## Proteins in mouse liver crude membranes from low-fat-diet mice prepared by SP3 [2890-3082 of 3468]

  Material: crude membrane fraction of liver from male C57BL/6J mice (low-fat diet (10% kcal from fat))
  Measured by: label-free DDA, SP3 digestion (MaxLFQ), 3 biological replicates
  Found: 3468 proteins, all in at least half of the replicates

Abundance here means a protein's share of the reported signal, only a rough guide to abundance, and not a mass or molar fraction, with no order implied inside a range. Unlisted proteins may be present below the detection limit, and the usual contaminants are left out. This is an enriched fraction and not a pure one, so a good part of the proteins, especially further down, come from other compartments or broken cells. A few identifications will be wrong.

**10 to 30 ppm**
Abcd1 (ATP-binding cassette sub-family D member 1); Acin1 (Apoptotic chromatin condensation inducer in the nucleus); Apom (Apolipoprotein M); Arrb1 (Beta-arrestin-1); Babam1 (BRISC and BRCA1-A complex member 1); Ca8 (Carbonic anhydrase-related protein); Cad (Multifunctional protein CAD); Capg (Macrophage-capping protein); Chmp1a (Charged multivesicular body protein 1a); Chmp3 (Charged multivesicular body protein 3); Ckap4 (Cytoskeleton-associated protein 4).
Cnpy3 (Protein canopy homolog 3); Commd10 (COMM domain-containing protein 10); Cpt1b (Carnitine O-palmitoyltransferase 1, muscle isoform); Dctn4 (Dynactin subunit 4); Dcun1d1 (DCN1-like protein 1); Dmd (Dystrophin); Dnajb2 (DnaJ homolog subfamily B member 2); Dtnb (Dystrobrevin beta); Emilin1 (EMILIN-1); Esyt2 (Extended synaptotagmin-2); Etnk2 (Ethanolamine kinase 2).
Exoc4 (Exocyst complex component 4); F12 (Coagulation factor XII); Fam98b (Protein FAM98B); Fmo4 (Dimethylaniline monooxygenase [N-oxide-forming] 4); Fndc3a (Fibronectin type-III domain-containing protein 3A); Gbp6 (Guanylate-binding protein 6); Ggct (Gamma-glutamylcyclotransferase); Glg1 (Golgi apparatus protein 1); Helz2 (3'-5' exoribonuclease HELZ2); Hexim1 (Protein HEXIM1); Hip1r (Huntingtin-interacting protein 1-related protein).
Lamtor5 (Ragulator complex protein LAMTOR5); Lcat (Phosphatidylcholine-sterol acyltransferase); Lgals3 (Galectin-3); Macf1 (Microtubule-actin cross-linking factor 1, isoforms 1/2/3/4); Mapk14 (Mitogen-activated protein kinase 14); Marcksl1 (MARCKS-related protein); Mob2 (MOB kinase activator 2); Mtif2 (Translation initiation factor IF-2, mitochondrial); Naa25 (N-alpha-acetyltransferase 25, NatB auxiliary subunit); Nolc1 (Nucleolar and coiled-body phosphoprotein 1); Nt5c2 (Cytosolic purine 5'-nucleotidase).
Nubpl (Iron-sulfur cluster transfer protein NUBPL); Ormdl3 (ORM1-like protein 3); Osbpl8 (Oxysterol-binding protein-related protein 8); Oxnad1 (Oxidoreductase NAD-binding domain-containing protein 1); Pcnp (PEST proteolytic signal-containing nuclear protein); Pdcd10 (Programmed cell death protein 10); Pds5b (Sister chromatid cohesion protein PDS5 homolog B); Pea15 (Astrocytic phosphoprotein PEA-15); Pef1 (Peflin); Pigs (GPI-anchor transamidase component PIGS); Pnkd (Probable thioesterase PNKD).
Ptdss1 (Phosphatidylserine synthase 1); Rac2 (Ras-related C3 botulinum toxin substrate 2); Ranbp10 (Ran-binding protein 10); Rap1gds1 (Rap1 GTPase-GDP dissociation stimulator 1); Retreg3 (Reticulophagy regulator 3); Rmnd1 (Required for meiotic nuclear division protein 1 homolog); Rufy3 (Protein RUFY3); Sae1 (SUMO-activating enzyme subunit 1); Scrib (Protein scribble homolog); Seh1l (Nucleoporin SEH1); Serinc1 (Serine incorporator 1).
Serpind1 (Heparin cofactor 2); Setd3 (Actin-histidine N-methyltransferase); Sgpp1 (Sphingosine-1-phosphate phosphatase 1); Sgta (Small glutamine-rich tetratricopeptide repeat-containing protein alpha); Slc16a10 (Monocarboxylate transporter 10); Slc1a2 (Excitatory amino acid transporter 2); Sorbs3 (Vinexin); Spag9 (C-Jun-amino-terminal kinase-interacting protein 4); Ssrp1 (FACT complex subunit SSRP1); Stx8 (Syntaxin-8); Tars3 (Threonine--tRNA ligase 2, cytoplasmic).
Tex2 (Testis-expressed protein 2); Tjp3 (Tight junction protein ZO-3); Tmed1 (Transmembrane emp24 domain-containing protein 1); Top2b (DNA topoisomerase 2-beta); Trmt112 (Multifunctional methyltransferase subunit TRM112-like protein); Ube2g1 (Ubiquitin-conjugating enzyme E2 G1); Ube4a (Ubiquitin conjugation factor E4 A); Usp47 (Ubiquitin carboxyl-terminal hydrolase 47); Utp18 (U3 small nucleolar RNA-associated protein 18 homolog); Vars2 (Valine--tRNA ligase, mitochondrial); Vta1 (Vacuolar protein sorting-associated protein VTA1 homolog).
Wdr5 (WD repeat-containing protein 5); Wdr82 (WD repeat-containing protein 82); Wrnip1 (ATPase WRNIP1).

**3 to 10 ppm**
Abhd12 (Lysophosphatidylserine lipase ABHD12); Actl6a (Actin-like protein 6A); Ada (Adenosine deaminase); Alg2 (Alpha-1,3/1,6-mannosyltransferase ALG2); Ank3 (Ankyrin-3); Ap3s1 (AP-3 complex subunit sigma-1); Arfgap1 (ADP-ribosylation factor GTPase-activating protein 1); Arl3 (ADP-ribosylation factor-like protein 3); Armc10 (Armadillo repeat-containing protein 10); Bcas2 (Pre-mRNA-splicing factor SPF27); Bdh2 (Dehydrogenase/reductase SDR family member 6); Bola2 (BolA-like protein 2); Brox (BRO1 domain-containing protein BROX); Ccar2 (Cell cycle and apoptosis regulator protein 2); Ccdc124 (Coiled-coil domain-containing protein 124); Cdh1 (Cadherin-1); Ciao1 (Probable cytosolic iron-sulfur protein assembly protein CIAO1); Cideb (Lipid transferase CIDEB); Cog7 (Conserved oligomeric Golgi complex subunit 7); Commd5 (COMM domain-containing protein 5); Commd9 (COMM domain-containing protein 9); Cox16 (Cytochrome c oxidase assembly protein COX16 homolog, mitochondrial); Cpsf6 (Cleavage and polyadenylation specificity factor subunit 6); Csrp3 (Cysteine and glycine-rich protein 3).
Cyp2u1 (Cytochrome P450 2U1); Ergic2 (Endoplasmic reticulum-Golgi intermediate compartment protein 2); Fbxo6 (F-box only protein 6); Glyr1 (Cytokine-like nuclear factor N-PAC); Golga2 (Golgin subfamily A member 2); Golph3 (Golgi phosphoprotein 3); Gopc (Golgi-associated PDZ and coiled-coil motif-containing protein); Hbs1l (HBS1-like protein); Hectd1 (E3 ubiquitin-protein ligase HECTD1); Hk1 (Hexokinase-1); Hnrnpll (Heterogeneous nuclear ribonucleoprotein L-like); Igf2r (Cation-independent mannose-6-phosphate receptor); Itga3 (Integrin alpha-3); Kif27 (Kinesin-like protein KIF27); Kpna4 (Importin subunit alpha-3); Ktn1 (Kinectin); Lamc1 (Laminin subunit gamma-1); Lpin1 (Phosphatidate phosphatase LPIN1); Mfn1 (Mitofusin-1); Mipep (Mitochondrial intermediate peptidase); Mmgt1 (ER membrane protein complex subunit 5); Mrpl42 (Large ribosomal subunit protein mL42); Nf2 (Merlin); Nubp2 (Cytosolic Fe-S cluster assembly factor NUBP2).
Nup210 (Nuclear pore membrane glycoprotein 210); Optn (Optineurin); Os9 (Protein OS-9); P01644 (Ig kappa chain V-V region HP R16.7); Parp12 (Protein mono-ADP-ribosyltransferase PARP12); Pin4 (Peptidyl-prolyl cis-trans isomerase NIMA-interacting 4); Pip4p1 (Type 1 phosphatidylinositol 4,5-bisphosphate 4-phosphatase); Ppp2r1b (Serine/threonine-protein phosphatase 2A 65 kDa regulatory subunit A beta isoform); Prkacb (cAMP-dependent protein kinase catalytic subunit beta); Prpf4 (U4/U6 small nuclear ribonucleoprotein Prp4); Pspc1 (Paraspeckle component 1); Rae1 (mRNA export factor); Ranbp3 (Ran-binding protein 3); Rbm17 (Splicing factor 45); Rex1bd (Required for excision 1-B domain-containing protein); Rpe (Ribulose-phosphate 3-epimerase); Rragb (Ras-related GTP-binding protein B); Sc5d (Lathosterol oxidase); Sf3b6 (Splicing factor 3B subunit 6); Sh3glb2 (Endophilin-B2); Snap29 (Synaptosomal-associated protein 29); Spart (Spartin); Sppl2a (Signal peptide peptidase-like 2A); Spta1 (Spectrin alpha chain, erythrocytic 1).
Sqle (Squalene monooxygenase); Tgoln1 (Trans-Golgi network integral membrane protein 1); Thumpd1 (THUMP domain-containing protein 1); Timmdc1 (Complex I assembly factor TIMMDC1, mitochondrial); Tmem106b (Transmembrane protein 106B); Tmem126b (Complex I assembly factor TMEM126B, mitochondrial); Tnks1bp1 (182 kDa tankyrase-1-binding protein); Tollip (Toll-interacting protein); Trappc11 (Trafficking protein particle complex subunit 11); Trappc5 (Trafficking protein particle complex subunit 5); Tut7 (Terminal uridylyltransferase 7); Txndc9 (Thioredoxin domain-containing protein 9); Uba7 (Ubiquitin-like modifier-activating enzyme 7); Ube3a (Ubiquitin-protein ligase E3A); Ubfd1 (Ubiquitin domain-containing protein UBFD1); Ubl4a (Ubiquitin-like protein 4A); Ubtf (Nucleolar transcription factor 1); Uqcc2 (Ubiquinol-cytochrome c reductase complex assembly factor 2); Uqcc5 (Ubiquinol-cytochrome c reductase complex assembly factor 5); Usp30 (Ubiquitin carboxyl-terminal hydrolase 30); Vps25 (Vacuolar protein-sorting-associated protein 25); Wasf2 (Actin-binding protein WASF2); Washc2 (WASH complex subunit 2); Wbp11 (WW domain-binding protein 11).
Xrcc6 (X-ray repair cross-complementing protein 6); Yes1 (Tyrosine-protein kinase Yes); Zc3hav1 (Zinc finger CCCH-type antiviral protein 1); Znf207 (BUB3-interacting and GLEBS motif-containing protein ZNF207); Zyx (Zyxin); Zzef1 (Zinc finger ZZ-type and EF-hand domain-containing protein 1).